**Mus musculus Fam3b (Protein FAM3B)**

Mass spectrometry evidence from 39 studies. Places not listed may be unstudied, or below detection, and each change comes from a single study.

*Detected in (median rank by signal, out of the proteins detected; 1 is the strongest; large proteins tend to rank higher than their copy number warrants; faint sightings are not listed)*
- seminal vesicle fluid [#58 of 530 (2 studies, 33 to 84)]
- intestinal epithelial cells [#730 of 7300 (1 study)]
- small intestine epithelium [#630 of 4900 (1 study)]
- proximal colon [#810 of 5900 (1 study)]
- colon epithelial cells [#800 of 5800 (4 studies, 490 to 1600)]
- colon epithelium (Mus musculus with Citrobacter rodentium) [#890 of 6300 (1 study)]
- large intestine [#970 of 7300 (1 study)]
- gastric epithelial cells [#760 of 4400 (1 study)]
- intestinal crypts [#1000 of 3800 (2 studies, 980 to 1100)]
- sublingual gland [#1100 of 3900 (1 study)]
- urine [#710 of 1300 (2 studies, 270 to 1100)]
- ileum [#1600 of 6100 (1 study)]
- jejunum [#1800 of 7600 (2 studies, 1000 to 2600)]
- distal colon [#1800 of 6000 (1 study)]
- cecal submucosal edema [#1100 of 2100 (1 study)]
- small intestine [#1800 of 6000 (2 studies, 1400 to 2200)]
- saliva [#1300 of 2700 (1 study)]
- colon [#1600 of 3900 (9 studies, middle half 1300 to 1700)]
- intestine [#2200 of 6200 (2 studies, 1600 to 2700)]
- stomach [#3100 of 7700 (3 studies, 1300 to 3100)]
- cecum [#2300 of 4200 (1 study)]
- colon (Mus musculus with Citrobacter rodentium) [#3200 of 4700 (1 study)]

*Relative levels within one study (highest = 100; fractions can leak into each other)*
- large intestine 100, stomach 62, small intestine 31

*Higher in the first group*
- DSS-induced colitis vs healthy control — colon of adult C57BL/6 mice — 1.7-fold (n=2)
- wild-type C. rodentium-attached cells (6 dpi) vs uninfected — EpCAM+ colonic epithelial cells sorted from distal colon of C57BL/6 mice — 2.9-fold (n=3)
- CRM12 C. rodentium-attached cells (6 dpi) vs uninfected — EpCAM+ colonic epithelial cells sorted from distal colon of C57BL/6 mice — 2.7-fold (n=3)
- wild-type Citrobacter rodentium infection vs uninfected — intestinal epithelial cells isolated from the colon of mice — 1.6-fold (n=2)
- differentiated enterocyte-like state (Wnt inhibition with IWP-2) vs crypt-like state (Wnt stimulation with CHIR99021) — mini-gut organoids grown from mouse Lgr5+ intestinal stem cells in Matrigel — 1.6-fold (n=3)
- proximal tubule megalin deletion vs Cre-negative control, before cardiac arrest and CPR — 24 h urine collections from adult LRP2(fl/fl);apoE-Cre mice — 5.4-fold (n=2)

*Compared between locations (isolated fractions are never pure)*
- distal vs proximal colon epithelium — Mus musculus — quantified only in proximal colon (n=4)